## Sus scrofa TRAPPC2 (Trafficking protein particle complex subunit 2)

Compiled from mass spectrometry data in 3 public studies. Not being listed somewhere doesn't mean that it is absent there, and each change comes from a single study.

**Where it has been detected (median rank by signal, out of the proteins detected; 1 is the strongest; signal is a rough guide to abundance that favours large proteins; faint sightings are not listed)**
- pancreas  rank 2700 of 6000 (1 study)
- lung  rank 3300 of 6100 (1 study)
- pancreatic ductal organoids  rank 5000 of 8300 (1 study)